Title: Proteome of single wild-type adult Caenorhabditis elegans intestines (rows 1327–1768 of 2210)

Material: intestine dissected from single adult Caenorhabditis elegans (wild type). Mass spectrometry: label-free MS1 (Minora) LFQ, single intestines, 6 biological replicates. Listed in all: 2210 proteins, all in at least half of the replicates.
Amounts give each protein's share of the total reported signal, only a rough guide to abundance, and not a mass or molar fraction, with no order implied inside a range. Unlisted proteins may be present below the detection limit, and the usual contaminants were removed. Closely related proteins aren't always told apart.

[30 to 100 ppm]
abhd-3.2 (Protein abhd-3.2); acox-1.4 (Acyl-coenzyme A oxidase acox-1.4); ain-1 (ALG-1 INteracting protein); aman-2 (Alpha-mannosidase); B0416.5 (Uncharacterized protein B0416.5); C33F10.14 (Semialdhyde_dh domain-containing protein); C35A5.8 (Exportin-7); C49A9.2 (Telo_bind domain-containing protein); CELE_E04F6.9 (Periplasmic protein); CELE_F32A5.8 (DeHydrogenases, Short chain); CELE_F58A6.1 (Delta(3,5)-Delta(2,4)-dienoyl-CoA isomerase, mitochondrial); CELE_R07E4.3 (Cytochrome b-c1 complex subunit 8); CELE_T10B5.7 (Lipase_3 domain-containing protein).
CELE_W01A11.1 (Epoxide hydrolase); CELE_W03F8.4 (EKC/KEOPS complex subunit TPRKB); CELE_Y38E10A.24 (Complex I-B12); CELE_Y41D4A.4 (Transmembrane 9 superfamily member); CELE_Y42H9AR.1 (GRASP55_65 domain-containing protein); CELE_Y48G10A.1 (S-formylglutathione hydrolase); CELE_Y53G8AR.9 (C3H1-type domain-containing protein); CELE_Y54F10AR.1 (Phosphatidylinositol transfer protein); CELE_ZK858.6 (Transmembrane 9 superfamily member); chpf-1 (Calcineurin-like EF-Hand Protein Family member); clec-85 (C-type lectin domain-containing protein); copz-1 (Probable coatomer subunit zeta); cup-2 (Derlin-1).
dyci-1 (WD_REPEATS_REGION domain-containing protein); dylt-1 (DYnein Light chain (Tctex type)); F54D5.7 (Probable glutaryl-CoA dehydrogenase, mitochondrial); ftn-2 (Ferritin); fubl-1 (K Homology domain-containing protein); glh-4 (ATP-dependent RNA helicase glh-4); gst-6 (Probable glutathione S-transferase 6); hrpk-1 (Heterogeneous nuclear ribonucleoprotein K homolog); ivns-1 (BTB domain-containing protein); lbp-7 (Fatty acid-binding protein homolog 7); let-630 (Protein PTCD3 homolog, mitochondrial); lev-11 (Tropomyosin isoforms a/b/d/f); lys-2 (Lysozyme-like protein 2).
msp-77 (Major sperm protein 77/79); mtx-2 (Metaxin-2 homolog); nbet-1 (BET1 homolog); ngp-1 (Nucleolar GTP-binding protein 2); npp-12 (Nuclear Pore complex Protein); nud-1 (CS domain-containing protein); otub-1 (Ubiquitin thioesterase otubain-like); pck-1 (phosphoenolpyruvate carboxykinase (GTP)); pcyt-2.1 (ethanolamine-phosphate cytidylyltransferase); pps-1 (Bifunctional 3'-phosphoadenosine 5'-phosphosulfate synthase pps-1); rab-18 (Ras-related protein Rab-18); rho-1 (Ras-like GTP-binding protein rhoA); sco-1 (SCO (Yeast Suppressor of Cytochrome Oxidase deficiency) homolog).
stl-1 (Stomatin-like protein stl-1); taap-1 (TAil-Anchored Protein); ttr-17 (TransThyretin-Related family domain); ttr-46 (Transthyretin-like protein 46); twf-2 (TWinFilin actin binding protein homolog); ugt-16 (UDP-glucuronosyltransferase); unc-44 (AO66 ankyrin); vab-10 (GAR domain-containing protein); vps-20 (Related to yeast Vacuolar Protein Sorting factor); xpo-1 (Importin N-terminal domain-containing protein); Y47D3A.21 (Density-regulated protein homolog); yop-1 (Receptor expression-enhancing protein).

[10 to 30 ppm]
aagr-1 (P-type domain-containing protein); aat-6 (Amino acid transporter protein 6); abtm-1 (ABC Transporter, Mitochondrial); acl-14 (PlsC domain-containing protein); acox-3 (Acyl-coenzyme A oxidase acox-3); acp-5 (ACid Phosphatase family); acp-6 (ACid Phosphatase family); ajm-1 (Apical junction molecule ajm-1); algn-2 (Alpha-1,3/1,6-mannosyltransferase ALG2); algn-5 (dolichyl-phosphate beta-glucosyltransferase); aos-1 (SUMO-activating enzyme subunit aos-1); apg-1 (AP-1 complex subunit gamma); apm-1 (MHD domain-containing protein); aps-1 (AP complex subunit sigma); arx-3 (Actin-related protein 2/3 complex subunit); arx-6 (Probable actin-related protein 2/3 complex subunit 4); arx-7 (Actin-related protein 2/3 complex subunit 5); atgp-1 (alpha-glucosidase); atn-1 (Alpha-actinin, sarcomeric); attf-2 (AT hook Transcription Factor family).
B0205.12 (YtxH domain-containing protein); B0511.6 (ATP-dependent RNA helicase); bag-1 (BAG family molecular chaperone regulator 1); bca-1 (Beta carbonic anhydrase 1); byn-1 (Uncharacterized protein byn-1); C01B10.6 (EGF-like domain-containing protein); C01G10.9 (Methylthioribose-1-phosphate isomerase); C03A3.2 (Transmembrane protein 104 homolog); C04H5.1 (Multifunctional methyltransferase subunit TRM112-like protein); C07A12.7 (GAT domain-containing protein); C10C5.4 (N-acyl-aliphatic-L-amino acid amidohydrolase); C10G8.8 (HABP4_PAI-RBP1 domain-containing protein); C14H10.3 (Pyridoxal-dependent decarboxylase domain-containing protein 1); C15H9.4 (Transmembrane and coiled-coil domains protein 2); C18A3.3 (Probable rRNA-processing protein EBP2 homolog); C18B2.4 (GRAM domain-containing protein); C18E9.2 (Translocation protein SEC62); C18H9.6 (Uncharacterized protein C18H9.6); C25H3.7 (GST_C_6 domain-containing protein); C26C6.9 (GOLD domain-containing protein).
C34H4.2 (CUB_2 domain-containing protein); C35A11.4 (MFS domain-containing protein); C38C10.2 (Uncharacterized transporter slc-17.2); C39D10.7 (Chitin-binding type-2 domain-containing protein); C44B7.11 (Putative endoplasmic reticulum metallopeptidase 1-B); C50D2.7 (Probable ADP-dependent glucokinase); C53D5.5 (Gamma-glutamyltranspeptidase 1); cah-5 (Putative carbonic anhydrase 5); cas-1 (C-CAP/cofactor C-like domain-containing protein); casc-3 (Protein CASC3); cash-1 (Striatin domain-containing protein); cdap-2 (CD2AP homolog); cdc-37 (Probable Hsp90 co-chaperone cdc37); cdd-1 (Cytidine deaminase); cdd-2 (Cytidine deaminase); cec-1 (Chromo domain-containing protein cec-1); ceeh-2 (Epoxide hydrolase 2); CELE_D1054.8 (DeHydrogenases, Short chain); CELE_F01F1.15 (DUF3456 domain-containing protein); CELE_F02E9.1 (Vacuolar ATPase assembly protein VMA22).
CELE_F07F6.8 (Apolipoprotein L3-like); CELE_F08F8.7 (Ribulose-phosphate 3-epimerase); CELE_F09E5.11 (Transmembrane protein 199); CELE_F10A3.4 (CUB_2 domain-containing protein); CELE_F13B6.2 (CUB_2 domain-containing protein); CELE_F20D6.11 (Rieske domain-containing protein); CELE_F25E2.2 (ShKT domain-containing protein); CELE_F26A3.1 (Lipid droplet-associated hydrolase); CELE_F27C1.2 (Copper transport protein); CELE_F28C6.8 (Phosphatidylglycerophosphatase and protein-tyrosine phosphatase 1); CELE_F35D11.4 (CYTH domain-containing protein); CELE_F35E12.6 (CUB_2 domain-containing protein); CELE_F35G12.12 (26S proteasome non-ATPase regulatory subunit 5); CELE_F40G9.17 (Ankyrin_rpt-contain_dom domain-containing protein); CELE_F48C1.6 (OCIA domain-containing protein); CELE_F48D6.4 (28S ribosomal protein S36, mitochondrial); CELE_F52B5.2 (Protein kinase domain-containing protein); CELE_F53F1.2 (Aldo_ket_red domain-containing protein); CELE_F54C9.3 (Ovule protein); CELE_F55A11.1 (EF-hand domain-containing protein).
CELE_F55G11.4 (CUB_2 domain-containing protein); CELE_F56B3.11 (Mitochondrial import inner membrane translocase subunit Tim21); CELE_F58G6.7 (Copper transport protein); CELE_H06H21.8 (CHK domain-containing protein); CELE_H06I04.3 (Putative rRNA methyltransferase); CELE_K02F3.9 (DUF148 domain-containing protein); CELE_K09E2.3 (DUF1513 domain-containing protein); CELE_M142.5 (AD domain-containing protein); CELE_R119.3 (DeHydrogenases, Short chain); CELE_R12C12.9 (Lysosomal cobalamin transporter); CELE_T04A8.7 (1,4-alpha-glucan branching enzyme); CELE_T04B8.5 (Solute carrier family 12 member 9); CELE_T05E12.6 (CUB_2 domain-containing protein); CELE_T06D8.9 (Store-operated calcium entry-associated regulatory factor); CELE_T08G11.1 (Vacuolar protein sorting-associated protein 13); CELE_T10B5.3 (Utp12 domain-containing protein); CELE_T10F2.2 (Mitochondrial ornithine transporter 1); CELE_T12D8.5 (Secreted protein); CELE_T13H5.8 (Cleft lip and palate transmembrane protein 1-like protein); CELE_T25G3.3 (60S ribosomal export protein NMD3).
CELE_W02B12.1 (Lipase_GDSL domain-containing protein); CELE_W09C5.1 (Ribosome biogenesis protein NSA2 homolog); CELE_Y105E8A.11 (BolA-like protein 3); CELE_Y105E8A.2 (MRH domain-containing protein); CELE_Y116A8C.30 (NADH dehydrogenase [ubiquinone] 1 alpha subcomplex subunit 12); CELE_Y119D3B.21 (Protein KRI1 homolog); CELE_Y38E10A.22 (Armadillo-type protein); CELE_Y43F8C.7 (ER membrane protein complex subunit 10); CELE_Y45G5AL.1 (Late endosomal/lysosomal adaptor and MAPK and MTOR activator 1); CELE_Y48G10A.3 (Protein NDRG3); CELE_Y54E5A.5 (Polysaccharide biosynthesis domain-containing protein); CELE_Y54F10AL.1 (GDT1 family protein); CELE_Y54G11A.2 (Coiled-coil domain-containing protein 25); CELE_Y54H5A.1 (CAF1C_H4-bd domain-containing protein); CELE_Y73C8B.3 (AB hydrolase-1 domain-containing protein); CELE_Y73E7A.1 (HMG box domain-containing protein); CELE_Y73F8A.27 (2Fe-2S ferredoxin-type domain-containing protein); CELE_Y76B12C.3 (Sep15_SelM domain-containing protein); CELE_Y82E9BR.16 (MFS domain-containing protein); CELE_ZK418.5 (BOS complex subunit TMEM147).
CELE_ZK546.2 (Leucine-rich repeat-containing protein 57); cest-17 (Carboxylic ester hydrolase); cest-2.2 (COesterase domain-containing protein); cest-9.1 (COesterase domain-containing protein); cey-1 (CSD domain-containing protein); ckc-1 (Choline Kinase C); clec-186 (C-type LECtin); clec-47 (C-type lectin domain-containing protein); clp-1 (Calpain clp-1); comt-3 (Catechol-O-MethylTransferase family); coq-1 (COenzyme Q (Ubiquinone) biosynthesis); coq-6 (Ubiquinone biosynthesis monooxygenase COQ6, mitochondrial); coq-8 (Atypical kinase coq-8, mitochondrial); cox-15 (Cytochrome OXidase assembly protein); cpg-1 (Chondroitin proteoglycan 1); cpi-2 (Cystatin cpi-2); cps-6 (Endonuclease G, mitochondrial); cpt-1 (carnitine O-palmitoyltransferase); csn-4 (COP9 signalosome complex subunit 4); ctsa-4.1 (Serine carboxypeptidase ctsa-4.1).
D2023.4 (Thialysine N-epsilon-acetyltransferase); daf-31 (N-alpha-acetyltransferase daf-31); dao-3 (methenyltetrahydrofolate cyclohydrolase); dap-3 (Mammalian cell Death Associated Protein related); dbn-1 (DreBriN 1/DreBriN-like (Where Drebrin is from Developmentally REgulated BRaIN protein) family homolog); dct-11 (DAF-16/FOXO Controlled, germline Tumor affecting); ddx-15 (Pre-mRNA-splicing factor ATP-dependent RNA helicase ddx-15); der-2 (Derlin-2); dhs-13 (DeHydrogenases, Short chain); dhs-2 (DeHydrogenases, Short chain); dnj-11 (DnaJ homolog subfamily C member 2); dnj-16 (J domain-containing protein); dnj-9 (J domain-containing protein); drr-1 (MARVEL domain-containing protein); dut-1 (Deoxyuridinetriphosphatase); eat-3 (Dynamin-like 120 kDa protein, mitochondrial); ebp-1 (Microtubule End Binding Protein); eel-1 (HECT-type E3 ubiquitin transferase); eftu-2 (Tr-type G domain-containing protein); eif-1 (SUI1 domain-containing protein).
eif-2A (Eukaryotic translation initiation factor 2A); elc-1 (Elongin-C); emc-3 (ER membrane protein complex subunit 3); exl-1 (Chloride intracellular channel exl-1); F08B12.4 (Uncharacterized protein F08B12.4); F14E5.2 (Golgi apparatus protein 1 homolog); F22B5.10 (Calcium load-activated calcium channel homolog); F25B5.3 (Putative cytosolic 5'-nucleotidase 3); F33D4.4 (Putative sphingolipid delta(4)-desaturase); F37F2.2 (Probable signal recognition particle 19 kDa protein); fahd-1 (Oxaloacetate tautomerase fahd-1, mitochondrial); fars-2 (phenylalanine--tRNA ligase); fath-1 (Fatty acid 2-hydroxylase); fbxa-156 (F-box domain-containing protein); fecl-1 (FErroChelatase-Like); fgt-1 (Facilitated glucose transporter protein 1); fmo-1 (Flavin-containing monooxygenase); fmo-5 (Flavin-containing monooxygenase); fnta-1 (FarNesylTransferase, Alpha subunit); fut-8 (Alpha-(1,6)-fucosyltransferase).
gcp-2.1 (Glutamate carboxypeptidase 2 homolog); glo-1 (Ras-related protein Rab); glrx-22 (Glutaredoxin domain-containing protein); golg-4 (GRIP domain-containing protein); got-2.1 (Aspartate aminotransferase); gpx-1 (Glutathione peroxidase 1); grd-3 (Ground-like domain-containing protein); grd-5 (Ground-like domain-containing protein); gsp-1 (Serine/threonine-protein phosphatase PP1-alpha); gst-13 (Glutathione S-Transferase); gst-42 (Probable maleylacetoacetate isomerase); gsy-1 (Glycogen [starch] synthase); haf-6 (HAlF transporter (PGP related)); hex-2 (beta-N-acetylhexosaminidase); hrpu-2 (Heterogeneous nuclear RibonucleoProtein U); hxk-2 (Phosphotransferase); ife-1 (Eukaryotic translation initiation factor 4E-1); ifet-1 (Translational repressor ifet-1); imph-1 (IMP Homolog); inos-1 (inositol-3-phosphate synthase).
inx-17 (Innexin-17); istr-1 (IST1 homolog); itr-1 (Inositol 1,4,5-trisphosphate receptor itr-1); K02D10.1 (Putative NipSnap protein K02D10.1); K12H4.3 (Ribosome biogenesis protein BRX1 homolog); kdin-1 (KAP NTPase domain-containing protein); kgb-1 (GLH-binding kinase 1); kin-1 (cAMP-dependent protein kinase catalytic subunit); kin-10 (Casein kinase II subunit beta); kynu-1 (Kynureninase); lact-2 (Beta-lactamase domain-containing protein 2); lact-3 (Beta-lactamase domain-containing protein); lact-4 (Beta-lactamase domain-containing protein); lact-9 (Beta-lactamase domain-containing protein); lcmt-1 (Leucine carboxyl methyltransferase 1); lec-11 (Galectin); let-2 (Collagen alpha-2(IV) chain); let-716 (S1 motif domain-containing protein); lin-10 (Protein lin-10); lmp-2 (LAMP (Lysosome-associated membrane protein) homolog).
lmtr-3 (Late endosomal/lysosomal adaptor, Mapk (MAPK) and mToR (MTOR) activator homolog); lmtr-5 (Late endosomal/lysosomal adaptor and MAPK and MTOR activator 5); lonp-1 (Lon protease homolog, mitochondrial); lpd-7 (Pescadillo homolog); lpd-8 (NFU1 iron-sulfur cluster scaffold homolog, mitochondrial); lpin-1 (LNS2 domain-containing protein); lsm-3 (U6 snRNA-associated Sm-like protein LSm3); lsm-8 (U6 snRNA-associated Sm-like protein LSm8); lys-6 (LYSozyme); mce-1 (Mitochondrial methylmalonyl-CoA epimerase); mct-3 (MFS domain-containing protein); mmaa-1 (Methylmalonic aciduria type A homolog, mitochondrial); mog-2 (Probable U2 small nuclear ribonucleoprotein A'); mppa-1 (Mitochondrial-processing peptidase subunit alpha); mpst-1 (Putative thiosulfate sulfurtransferase mpst-1); mrp-3 (Uncharacterized protein); mrp-4 (Multidrug resistance-associated protein 1); mrpl-11 (Large ribosomal subunit protein uL11m); mrpl-17 (39S ribosomal protein L17, mitochondrial); mrpl-20 (Mitochondrial Ribosomal Protein, Large).
mrpl-24 (Large ribosomal subunit protein uL24m); mrpl-28 (39S ribosomal protein L28, mitochondrial); mrpl-34 (L51_S25_CI-B8 domain-containing protein); mrpl-37 (Mitochondrial Ribosomal Protein, Large); mrpl-40 (Mitochondrial Ribosomal Protein, Large); mrpl-51 (Large ribosomal subunit protein mL51); mrpl-9 (39S ribosomal protein L9, mitochondrial); mrps-11 (Mitochondrial Ribosomal Protein, Small); mrps-16 (Small ribosomal subunit protein bS16m); mrps-17 (Small ribosomal subunit protein uS17m); mrps-18C (Large ribosomal subunit protein uL3m); mrps-22 (Mitochondrial Ribosomal Protein, Small); mrps-30 (Mitochondrial Ribosomal Protein, Small); mrps-31 (Small ribosomal subunit protein mS31); mrps-6 (Mitochondrial Ribosomal Protein, Small); mrps-7 (Small ribosomal subunit protein uS7m); mrps-9 (Small ribosomal subunit protein uS9m); mtp-18 (Mitochondrial fission process protein 1); nck-1 (NCK (Non-Catalytic region of tyrosine Kinase) adaptor protein family); ndg-4 (NRF domain-containing protein).
nduo-4 (NADH-ubiquinone oxidoreductase chain 4); ndx-9 (NAD-capped RNA hydrolase ndx-9); nft-1 (Nitrilase and fragile histidine triad fusion protein NitFhit); npl-4.2 (Nuclear protein localization protein 4 homolog 2); npp-10 (Nuclear pore complex protein Nup98-Nup96); npp-20 (Protein SEC13 homolog); nstp-4 (UDP-N-acetylglucosamine/UDP-N-acetylgalactosamine transporter nstp-4); nubp-1 (Cytosolic Fe-S cluster assembly factor NUBP1 homolog); obr-1 (Oxysterol-binding protein); odr-8 (Ufm1-specific protease); pabp-2 (RRM domain-containing protein); papl-1 (Purple acid phosphatase); paqr-1 (Progestin and adipoQ receptor-like protein 1); pbo-4 (Na(+)/H(+) exchanger protein 7); pes-7 (Patterned Expression Site); pfd-1 (Probable prefoldin subunit 1); pfd-4 (Probable prefoldin subunit 4); pges-2 (Prostaglandin E synthase 2); pho-13 (Intestinal acid PHOsphatase); pho-14 (Intestinal acid PHOsphatase).
pnp-1 (Purine nucleoside phosphorylase); pph-5 (Serine/threonine-protein phosphatase 5); ppw-1 (Piwi-like protein); prdx-6 (1-Cys peroxiredoxin); prx-12 (Peroxisome assembly protein 12); prx-19 (Putative peroxisomal biogenesis factor 19); ptr-21 (SSD domain-containing protein); pxmp-4 (PeroXisomal Membrane Protein homolog); ragc-1 (RAs-related GTP binding protein C homolog); ral-1 (RAL (Ras-related GTPase) homolog); rcs-1 (RING-type domain-containing protein); rde-12 (DEAD-box ATP-dependent RNA helicase rde-12); rer-1 (Protein RER1 homolog); rmd-1 (Regulator of microtubule dynamics protein 1); rnp-3 (RNP (RRM RNA binding domain) containing); rnr-1 (Ribonucleoside-diphosphate reductase large subunit); rpac-19 (Probable DNA-directed RNA polymerases I and III subunit RPAC2); rpac-40 (RPOLD domain-containing protein); rpb-5 (DNA-directed RNA polymerases I, II, and III subunit RPABC1); rpl-11.1 (Large ribosomal subunit protein uL5A).
rskn-2 (Putative ribosomal protein S6 kinase alpha-2); rsks-1 (Ribosomal protein S6 kinase beta); rsp-1 (Probable splicing factor, arginine/serine-rich 1); rsp-4 (Probable splicing factor, arginine/serine-rich 4); rsp-8 (RRM domain-containing protein); ruvb-1 (RuvB-like 1); ruvb-2 (RuvB-like 2); sago-1 (Piwi-like protein); sahd-1 (Deoxynucleoside triphosphate triphosphohydrolase sahd-1); sao-1 (Suppressor of aph-1); skr-2 (Skp1-related protein); slc-17.6 (MFS domain-containing protein); sly-1 (SLY1 homolog); snap-29 (Soluble NSF attachment protein 29); snb-1 (Synaptobrevin-1); snb-2 (V-SNARE coiled-coil homology domain-containing protein); snr-2 (Probable small nuclear ribonucleoprotein-associated protein B); snr-6 (Probable small nuclear ribonucleoprotein E); snx-6 (PX domain-containing protein); spcs-1 (Signal peptidase complex subunit 1).
spds-1 (PABS domain-containing protein); sph-1 (MARVEL domain-containing protein); spin-1 (MFS domain-containing protein); spp-10 (SaPosin-like Protein family); sql-1 (Suppressor of gpa-3QL dye-filling defect); sqst-2 (ZZ-type domain-containing protein); srlf-7 (DUF148 domain-containing protein); srp-7 (SERPIN domain-containing protein); stc-1 (Heat shock 70 kDa protein 13); stim-1 (Stromal interaction molecule 1); sup-46 (SUPpressor); sur-7 (SUppressor of activated let-60 Ras); T20B12.7 (Anamorsin homolog); taco-1 (Translational Activator of Cytochrome c Oxidase); tag-196 (Cathepsin F); tax-6 (Serine/threonine-protein phosphatase 2B catalytic subunit); tba-6 (Tubulin alpha chain); tba-7 (Tubulin alpha chain); tbca-1 (Tubulin-specific chaperone A); thn-2 (THaumatiN family).
timm-17B.1 (Probable mitochondrial import inner membrane translocase subunit tim-17B.1); tin-10 (Mitochondrial import inner membrane translocase subunit Tim10); tmed-3 (GOLD domain-containing protein); tmem-135 (Transmembrane protein 135 homolog); tmem-189 (Lipid_desat domain-containing protein); tpst-1 (Protein-tyrosine sulfotransferase A); tram-1 (Translocating chain-associated membrane protein); ttll-12 (Tubulin--tyrosine ligase-like protein 12); ttr-15 (Transthyretin-like protein 15); ttr-24 (TransThyretin-Related family domain); ttr-35 (TransThyretin-Related family domain); ttr-36 (TransThyretin-Related family domain); ttr-47 (TransThyretin-Related family domain); ttr-6 (TransThyretin-Related family domain); uaf-2 (U2AF splicing factor); ubc-12 (NEDD8-conjugating enzyme ubc-12); ubc-7 (Probable ubiquitin-conjugating enzyme E2 7); ubxn-2 (UBX domain-containing protein 2); ufbp-1 (DDRGK domain-containing protein 1); ufd-3 (Ubiquitin fusion degradation protein 3 homolog).
ugt-48 (Putative UDP-glucuronosyltransferase ugt-48); ugt-58 (Putative UDP-glucuronosyltransferase ugt-58); unc-43 (Calcium/calmodulin-dependent protein kinase type II); usp-4 (Ubiquitin carboxyl-terminal hydrolase); vem-1 (Protein vem-1); vps-28 (Vacuolar protein sorting-associated protein 28 homolog); vps-4 (vesicle-fusing ATPase); W03F9.1 (Zinc finger protein ZPR1 homolog); xdh-1 (xanthine dehydrogenase); Y45G12B.3 (L-2-hydroxyglutarate dehydrogenase, mitochondrial); Y53F4B.39 (Beta-lactamase-like protein 2 homolog); Y54E10A.10 (Ribosome production factor 2 homolog); Y92H12BL.1 (Threonylcarbamoyladenosine tRNA methylthiotransferase); ykt-6 (YKT6 (Yeast v-SNARE) homolog); ZK1320.2 (Uncharacterized protein ZK1320.2); ZK512.2 (Probable ATP-dependent RNA helicase DDX55 homolog); ZK512.4 (Signal recognition particle 9 kDa protein); znf-598 (RING-type E3 ubiquitin transferase).